# Mus musculus Pef1 (Peflin)

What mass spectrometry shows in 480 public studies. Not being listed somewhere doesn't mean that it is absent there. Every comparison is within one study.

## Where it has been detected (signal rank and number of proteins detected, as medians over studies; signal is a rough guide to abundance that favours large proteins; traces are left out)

- Hoxb8-derived neutrophils [#910 of 3900 (1 study)]
- splenic red pulp macrophages [#1200 of 6400 (1 study)]
- iKras PDAC cells [#1100 of 5100 (1 study)]
- astrocytes [#1300 of 6800 (2 studies, 1300 to 1400)]
- lens fiber cells [#780 of 2300 (1 study)]
- nucleus accumbens [#960 of 3400 (2 studies, 880 to 1100)]
- MIN6 cells [#1500 of 8300 (1 study)]
- spinal cord stem cell cultures [#1500 of 7700 (1 study)]
- renal proximal tubule cells [#790 of 2000 (1 study)]
- cortex [#1300 of 5400 (2 studies, 800 to 1900)]
- Renca cells [#560 of 920 (1 study)]
- hypothalamus [#1500 of 6200 (6 studies, 1200 to 2400)]
- pancreatic cancer cells [#1600 of 7100 (1 study)]
- gonadal white adipocytes [#1700 of 7600 (1 study)]
- quadriceps muscle [#1300 of 4700 (2 studies, 310 to 2400)]
- granulosa cells [#1100 of 3200 (1 study)]
- macrophages [#1500 of 5500 (2 studies, 1300 to 1600)]
- small cell lung cancer cells [#1500 of 5700 (1 study)]
- pancreatic cancer organoids [#1400 of 5100 (1 study)]
- intestine [#1800 of 7600 (3 studies, 1000 to 2400)]
- liver-recruited macrophages [#1400 of 4600 (1 study)]
- aorta [#1400 of 4400 (3 studies, 1100 to 1600)]
- spinal cord [#1600 of 5400 (2 studies, 1500 to 1700)]
- peripheral nerve [#1200 of 2900 (1 study)]
- large intestine [#1800 of 7300 (1 study)]
- gonadal adipose tissue [#1800 of 6400 (1 study)]
- lung fibroblasts [#1900 of 7100 (1 study)]
- pancreatic epithelial cells [#1600 of 5400 (1 study)]
- midbrain [#1600 of 5100 (1 study)]
- thymus [#2000 of 7800 (3 studies, 1600 to 2300)]
- prostate [#1300 of 3100 (2 studies, 1200 to 1400)]
- cultured hippocampal neurons [#1600 of 4400 (1 study)]
- hematopoietic progenitor cells [#2000 of 6600 (1 study)]
- kidney medullary cells [#1600 of 4200 (1 study)]
- striatum [#1900 of 6100 (6 studies, 1500 to 3900)]
- distal colon [#1900 of 6000 (1 study)]
- jejunum [#1800 of 5400 (3 studies, 590 to 2000)]
- spleen T cells [#1400 of 3300 (1 study)]
- ventral mesencephalon [#950 of 1500 (1 study)]
- epididymal white adipose tissue [#2000 of 6200 (3 studies, 1800 to 2300)]
- cardiac outflow tract [#2000 of 6200 (1 study)]
- ileum [#2000 of 6100 (1 study)]
- pelvis [#2000 of 6100 (1 study)]
- reticulocytes [#1100 of 1900 (1 study)]
- forearm bone [#2000 of 6400 (1 study)]
- calvarial osteoblasts [#1800 of 4800 (1 study)]
- dentate gyrus [#1600 of 3800 (2 studies, 1300 to 1900)]
- soleus muscle [#1700 of 4200 (3 studies, 1200 to 2200)]
- activated splenocytes [#1900 of 5000 (1 study)]
- small intestine [#2000 of 6000 (2 studies, 1000 to 3000)]
- femur [#2100 of 6200 (1 study)]
- CLU177 cells [#1700 of 4100 (1 study)]
- cerebral cortex [#2100 of 6300 (11 studies, middle half 1800 to 2300)]
- Hoxb8 progenitor cells [#1800 of 4800 (1 study)]
- brain [#2000 of 5500 (36 studies, middle half 1500 to 2400)]
- caudate putamen [#1000 of 1500 (1 study)]
- subcutaneous white adipose tissue [#2100 of 6100 (3 studies, 1900 to 2200)]
- proximal colon [#2100 of 5900 (1 study)]
- mammary tumor cells [#1400 of 2700 (1 study)]
- microglia [#2100 of 6000 (7 studies, 1400 to 2900)]
- spleen [#2300 of 7000 (10 studies, middle half 1900 to 2700)]
- gastrocnemius muscle [#1700 of 4100 (3 studies, 600 to 2100)]
- neuroblastoma tumor [#2500 of 8200 (2 studies, 2400 to 2600)]
- sciatic nerve [#2000 of 5500 (6 studies, 1200 to 2500)]
- 3T3-L1 adipocytes [#1500 of 3000 (1 study)]
- cerebellum [#2300 of 6600 (5 studies, 1300 to 3100)]
- urine [#1300 of 2000 (1 study)]
- lung [#2100 of 5700 (15 studies, middle half 1700 to 2200)]
- AML12 cells [#1800 of 4100 (3 studies, 1800 to 3000)]
- neocortex [#2000 of 5100 (1 study)]
- hippocampus [#2000 of 4800 (31 studies, middle half 1700 to 2500)]
- C2C12 myotubes [#1800 of 3800 (3 studies, 1100 to 2100)]
- medial prefrontal cortex [#1400 of 2400 (1 study)]
- embryonic fibroblasts [#2300 of 6400 (19 studies, middle half 1800 to 2600)]
- T-cell blasts [#1900 of 4100 (1 study)]
- blastocyst [#1900 of 4300 (2 studies, 1400 to 2400)]
- colon epithelium (Mus musculus with Citrobacter rodentium) [#2400 of 6300 (1 study)]
- primary hepatocytes [#2100 of 4900 (2 studies, 1200 to 3000)]
- calvaria [#2000 of 4600 (1 study)]
- colon [#1800 of 3700 (10 studies, middle half 1600 to 2000)]
- pancreas [#2600 of 7400 (2 studies)]
- CD4+ T cells [#2500 of 7100 (7 studies, 1300 to 3100)]
- fibroblasts [#2400 of 6400 (2 studies, 2200 to 2600)]
- activated T cells [#1400 of 2300 (1 study)]
- GT1-7 cells [#1900 of 3700 (1 study)]
- primary myoblasts [#2200 of 5000 (2 studies, 1800 to 2500)]
- preMegE bone marrow progenitors [#2000 of 4200 (1 study)]
- stomach [#2700 of 7700 (3 studies, 2300 to 2800)]
- round spermatids [#2400 of 6100 (2 studies, 2300 to 2500)]
- embryonic cerebral cortex [#2400 of 6200 (2 studies, 2300 to 2500)]
- peritoneal macrophages [#2600 of 6800 (1 study)]
- cortical thymic epithelial cells [#1700 of 2900 (1 study)]
- podocytes [#2700 of 7400 (1 study)]
- muscle satellite cells [#1600 of 2700 (1 study)]
- NIH-3T3 cells [#2400 of 5800 (4 studies, 1800 to 3300)]
- IMG microglial cells [#2800 of 7700 (2 studies, 1700 to 3800)]
- NCU10K cells [#1900 of 3600 (1 study)]
- testis [#2400 of 5900 (7 studies, 2000 to 3500)]
- activated B cells [#2800 of 7800 (2 studies, 1400 to 4200)]
- glomeruli [#3100 of 9700 (1 study)]
- preCFU-E bone marrow progenitors [#2100 of 4400 (1 study)]
- thoracic aorta [#2800 of 7900 (1 study)]
- synovial fluid cells [#1800 of 3100 (1 study)]
- blood basophils [#1900 of 3700 (1 study)]
- olfactory bulb [#2200 of 4800 (2 studies, 1400 to 3000)]
- hippocampal neurons [#2800 of 7300 (2 studies, 2500 to 3000)]
- thalamus [#3000 of 8800 (1 study)]
- hepatocytes [#2000 of 3900 (5 studies, 1000 to 4600)]
- liver [#2400 of 5300 (58 studies, middle half 1800 to 2800)]
- naive CD4+ T cells [#1800 of 3100 (1 study)]
- rectus femoris muscle [#1700 of 2700 (1 study)]
- dentate gyrus granule cell layer [#2000 of 3700 (1 study)]
- tendon [#2000 of 3600 (1 study)]
- cortical neurons [#2500 of 5800 (6 studies, 2200 to 3900)]
- bone marrow-derived macrophages [#2600 of 6300 (5 studies, 1700 to 4800)]
- kidney glomerulus [#3100 of 8800 (1 study)]
- brain endothelial cells [#2400 of 5500 (3 studies, 2100 to 2500)]
- corpus callosum [#2400 of 5100 (2 studies, 2000 to 2700)]
- kidney [#2600 of 6000 (15 studies, middle half 2000 to 3200)]
- LLC cells [#2400 of 5500 (1 study)]
- morula [#1900 of 3300 (1 study)]
- bone marrow [#2900 of 7600 (2 studies, 2800 to 2900)]
- Pfa1 embryonic fibroblasts [#1700 of 2800 (1 study)]
- forepaw [#2000 of 3500 (1 study)]
- lung tumor [#2400 of 5000 (2 studies, 2300 to 2500)]
- mast cells [#2700 of 6600 (1 study)]
- ovary [#2800 of 6900 (2 studies, 2500 to 3200)]
- immortalized macrophages [#2400 of 4900 (1 study)]
- γδT17 cells [#2700 of 6100 (1 study)]
- skin fibroblasts [#2500 of 5400 (1 study)]
- skeletal muscle [#2200 of 4200 (6 studies, 2000 to 2700)]
- intestinal organoids [#2500 of 5300 (2 studies)]
- Neuro-2a cells [#2900 of 7200 (2 studies, 2900 to 3000)]
- saliva [#1800 of 2700 (1 study)]
- retinal progenitor cells [#2400 of 4700 (1 study)]
- head [#2700 of 5800 (1 study)]
- pancreatic islets [#3000 of 7200 (2 studies, 2700 to 3400)]
- Hepa 1-6 cells [#2800 of 6100 (2 studies, 1900 to 3700)]
- AML cells [#2700 of 5600 (1 study)]
- colon (Mus musculus with Citrobacter rodentium) [#2500 of 4700 (1 study)]
- embryo head [#3100 of 7400 (1 study)]
- CD8+ T cells [#2900 of 6800 (8 studies, middle half 2800 to 3500)]
- preosteoclasts [#2700 of 5600 (1 study)]
- pluripotent stem cells [#3000 of 7000 (1 study)]
- T cells [#2800 of 6100 (3 studies, 1900 to 2900)]
- neural stem cells [#2300 of 4000 (3 studies, 1500 to 2500)]
- back skin [#2200 of 3600 (1 study)]
- muscle [#2200 of 3500 (1 study)]
- Ba/F3 cells [#2600 of 4900 (3 studies, 1900 to 3000)]
- immortalized bone marrow-derived macrophages [#2700 of 5100 (3 studies, 2100 to 3800)]
- somites [#3200 of 7500 (1 study)]
- brown adipose tissue [#2500 of 4700 (7 studies, 1600 to 4600)]
- sublingual gland [#2300 of 3900 (1 study)]
- bone marrow neutrophils [#2400 of 4000 (3 studies, 2000 to 2700)]
- Y1 cells [#2200 of 3400 (1 study)]
- B16-F10 cells [#3200 of 7400 (1 study)]
- prefrontal cortex [#2800 of 5600 (4 studies, 1500 to 3300)]
- MutuDC cells [#3100 of 6400 (1 study)]
- embryo [#2900 of 5700 (1 study)]
- BV-2 cells [#3200 of 7100 (2 studies, 2500 to 4000)]
- C2C12 cells [#3000 of 6100 (2 studies, 2800 to 3100)]
- Th2 cells [#3200 of 7200 (2 studies, 2400 to 4100)]
- intestinal epithelial cells [#3300 of 7300 (1 study)]
- hippocampal CA pyramidal cell layer [#2400 of 3800 (1 study)]
- anterior presomitic mesoderm [#3300 of 7500 (1 study)]
- frontal cortex [#2800 of 5400 (2 studies, 2700 to 3000)]
- pericytes [#2700 of 5000 (1 study)]
- lung neutrophils [#2400 of 3800 (1 study)]
- reprogrammed hepatocytes [#2400 of 3800 (1 study)]
- cecum [#2500 of 4200 (1 study)]
- marginal zone B cells [#2700 of 4900 (1 study)]
- dorsal root ganglion [#3500 of 7900 (3 studies, 2100 to 4000)]
- splenic marginal zone B cells [#2700 of 4900 (1 study)]
- NSC-34 cells [#3100 of 6300 (1 study)]
- glomerulus [#3100 of 6200 (4 studies, 1900 to 4400)]
- left atrium [#2900 of 5500 (1 study)]
- LM3 cells [#3000 of 5800 (1 study)]
- right ventricle [#2800 of 4900 (3 studies, 2600 to 3100)]
- bEnd.3 cells [#2900 of 5300 (2 studies, 2700 to 3100)]
- subcutaneous adipose tissue [#3100 of 6200 (2 studies, 2300 to 4000)]
- retina [#2800 of 4800 (5 studies, 2200 to 3100)]
- muscle-tendon junction [#2300 of 3400 (1 study)]
- submandibular gland [#2500 of 3900 (1 study)]
- kidney tubules [#3100 of 6100 (2 studies, 2900 to 3300)]
- paw skin [#3300 of 6900 (2 studies, 3000 to 3700)]
- sperm [#2600 of 4200 (1 study)]
- B16 cells [#3000 of 5600 (1 study)]
- spermatocytes [#3400 of 7000 (1 study)]
- right atrium [#3000 of 5500 (1 study)]
- cortical neurons (Mus musculus with West Nile virus) [#2800 of 4800 (1 study)]
- left ventricle [#2800 of 4800 (3 studies, 2700 to 3100)]
- RAW264.7 cells [#3000 of 5300 (3 studies, 2800 to 3200)]
- visceral adipose tissue [#3200 of 6300 (2 studies, 2400 to 4100)]
- cultured microglia [#3400 of 7000 (1 study)]
- heart [#2900 of 4800 (13 studies, middle half 2500 to 3300)]
- J774A.1 cells [#3200 of 5900 (1 study)]
- embryonic stem cells [#3000 of 5200 (17 studies, middle half 2600 to 3400)]
- B cells [#3500 of 7000 (2 studies, 3300 to 3700)]
- nucleus pulposus [#2800 of 4300 (1 study)]
- spermatogonia [#3600 of 7300 (1 study)]
- liver endothelial cells [#2800 of 4100 (1 study)]
- posterior presomitic mesoderm [#3700 of 7400 (1 study)]
- N9 microglia [#3400 of 6300 (1 study)]
- colon epithelial cells [#3600 of 6800 (3 studies, 2100 to 4600)]
- gastruloids [#3100 of 5000 (1 study)]
- cytotoxic T cells [#3600 of 6700 (4 studies, 2300 to 4200)]
- cortical astrocytes [#3600 of 6500 (1 study)]
- peritoneal mast cells [#3100 of 4700 (1 study)]
- blood progenitor cells [#4200 of 8300 (1 study)]
- muscle stem cells [#3800 of 6900 (1 study)]
- forebrain [#4400 of 7600 (1 study)]
- blood myeloid cells [#3900 of 6000 (1 study)]
- hepatoma cells [#4700 of 8600 (1 study)]
- CGR8 cells [#4000 of 6000 (1 study)]
- diaphragm [#4200 of 6100 (1 study)]
- spinal cord macrophages [#5000 of 8400 (1 study)]
- lymph node T cells [#4900 of 7000 (1 study)]
- primary neurons [#5600 of 9200 (1 study)]

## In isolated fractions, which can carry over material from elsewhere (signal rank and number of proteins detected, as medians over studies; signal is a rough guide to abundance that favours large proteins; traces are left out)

- MC3T3-E1 cells, matrix vesicles [#380 of 1600 (1 study)]
- liver, extracellular matrix [#650 of 2800 (1 study)]
- T-cell blasts, exosomes [#790 of 3100 (1 study)]
- cortical neuron neurites, neurites [#1100 of 4500 (1 study)]
- lung, extracellular vesicles [#1000 of 3600 (1 study)]
- bone marrow, cytoplasm [#1400 of 7300 (1 study)]
- inferior colliculus, synaptosome-enriched P2 fraction [#1200 of 4700 (1 study)]
- cerebral cortex, cytosol [#1900 of 8200 (1 study)]
- hippocampus, cytosol [#2100 of 7800 (1 study)]
- striatum, synaptosomes [#2200 of 7800 (1 study)]
- hippocampus, synaptosomes [#2400 of 8100 (1 study)]

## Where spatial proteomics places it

- cytoplasm [liver]

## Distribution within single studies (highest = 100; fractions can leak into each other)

- BV-2 cells 100, microglia 57, cultured microglia 42
- brain 100, gonadal adipose tissue 75, large intestine 73, subcutaneous white adipose tissue 72, down to heart 33
- sciatic nerve 100, dorsal spinal cord 95, paw skin 40, dorsal root ganglion 36
- fractions of neural stem cells: cytosol 100, whole 79, nucleus 31
- fractions of 4T1 cells: small extracellular vesicles 100, large extracellular vesicles 48, 2800 g pellet 40, blebbisomes 6, down to motile vesicles 5

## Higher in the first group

- LPS + IL-4 stimulation vs naive — primary B cells from mouse lymph nodes, activated in culture — 2.4× (n=3)
- quizartinib (24 h) vs untreated — mouse Ba/F3 cells expressing FLT3-ITD with the insertion in the juxtamembrane domain — 2.1× (n=4)
- midostaurin (100 nM, 24 h) vs untreated — subcellular fractions of mouse Ba/F3 cells expressing FLT3-ITD in the juxtamembrane domain — 2.1× (n=3)
- blastocyst vs full-grown oocyte — blastocysts from C57BL/6J female x PWK/PhJ male mice, cultured in vitro from 8-cell embryos vs full-grown oocytes of C57BL/6J female mice — quantified only in Blastocyst (n=2)
- day 3 vs day 0 of reprogramming, CYLD-deficient — mouse embryonic fibroblasts and early iPSC colonies during reprogramming with Yamanaka factors — 1.9× (n=3)
- day 4 neutrophils vs day 0 progenitors, control cells — neutrophils differentiated from mouse Hoxb8 cells for 4 days vs mouse Hoxb8 cell-derived progenitors, before differentiation — 3× (n=3)
- differentiated enterocyte-like state (Wnt inhibition with IWP-2) vs crypt-like state (Wnt stimulation with CHIR99021) — mini-gut organoids grown from mouse Lgr5+ intestinal stem cells in Matrigel — 1.6× (n=3)
- differentiated (Wnt inhibition, IWP-2) vs crypt-like (Wnt stimulation, CHIR99021) — mini-gut organoids grown in Matrigel from mouse Lgr5+ intestinal stem cells — 1.5× (n=3)
- Apc/Smad4 intestinal cancer cachexia vs wild-type littermates, males — liver of C57BL/6N-background mice — 1.4× (n=2)
- hepatocyte-specific Atg7 knockout vs control — cytoplasmic fraction of livers from 3-month-old C57BL/6 mice — 2.3×
- hepatocyte Atg7 knockout with p62 S351A vs control — cytoplasmic fraction of livers from 3-month-old C57BL/6 mice — 1.9×
- hepatocyte Atg7 knockout with p62 T352A vs control — cytoplasmic fraction of livers from 3-month-old C57BL/6 mice — 1.5×
- Neisseria OMVs (50 µg/mL, 24 h) vs PBS — mouse macrophages in culture — 1.9× (n=3)
- valinomycin vs vehicle — mouse NIH-3T3 fibroblasts — quantified only in Valinomycin (n=3)
- smooth muscle-specific LRP1 knockout vs wild type — superior mesenteric artery of 14-week-old mice — quantified only in LRP1 knockout (n=4)

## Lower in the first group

- CD3/CD28 stimulation for 48 h vs not stimulated, Foxk1 knockout — CD8+ T cells from wild-type mice — 1.6× (n=4)
- wild-type C. rodentium-attached cells (6 dpi) vs uninfected — EpCAM+ colonic epithelial cells sorted from distal colon of C57BL/6 mice — 1.5× (n=3)
- CRM12 C. rodentium-attached cells (6 dpi) vs uninfected — EpCAM+ colonic epithelial cells sorted from distal colon of C57BL/6 mice — 1.6× (n=3)
- p62 T352A knock-in vs p62 wild type, both with hepatocyte Atg7 knockout — cytoplasmic fraction of livers from 3-month-old C57BL/6 mice — 1.5×
- day 21 vs day 7 of osteogenic differentiation — matrix vesicles isolated from extracellular matrix of MC3T3-E1 mouse osteoblast cultures — 1.7× (n=3)
- cycloheximide vs control — mouse NIH/3T3 fibroblasts — 1.8× (n=4)
- postnatal day 5 vs day 2 — oocytes isolated from mouse ovaries — 2.6× (n=6)

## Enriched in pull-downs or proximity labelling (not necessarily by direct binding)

- 10 µM sterculic acid vs vehicle, both after 100 ng/mL LPS for 24 h — streptavidin pull-downs of biotin-tetrazine clicked proteins from mouse DC2.4 dendritic cells — quantified only in sterculic acid + LPS (n=3)
- APEX2 labeling vs APEX2-negative control — streptavidin pull-downs from medial forebrain bundle of adult mice with APEX2 expressed in dopaminergic neurons — 7.1× (n=4)
- APEX2 labeling vs APEX2-negative control — streptavidin pull-downs from striatum of adult mice with APEX2 expressed in dopaminergic neurons — 24× (n=4)

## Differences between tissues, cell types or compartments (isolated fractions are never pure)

- MoVes vs small EVs — extracellular vesicles from mouse 4T1 breast cancer cells — 18× lower (n=3)
- MoVes vs large EVs — extracellular vesicles from mouse 4T1 breast cancer cells — 11× lower (n=3)
- brain capillary fraction vs whole brain lysate — Mus musculus — 2.7× higher (n=4)
- isolated brain endothelial cells vs full brain tissue — Mus musculus — 1.7× lower (n=4)
- dorsal spinal cord vs dorsal root ganglia — Mus musculus — 2.6× higher (n=6)
- villi vs crypts, both pair-fed — Mus musculus — 1.6× higher (n=7)
- lung vs liver, ZT7 — Mus musculus nuclear extract — 1.5× higher (n=3)
- nucleus vs whole cell input — mouse neural stem cells — 2.5× lower (n=4)
- nucleus vs cytosol — mouse neural stem cells — 3.1× lower (n=4)
- TIS vs parental cell lysate — Mus musculus T-cell blasts — 1.8× higher (n=3)
- exosomes vs parental cell lysate — Mus musculus T-cell blasts — 8.5× higher (n=3)
- exosomes vs parental cell lysate — Mus musculus T-cell blasts — 6.8× higher (n=3)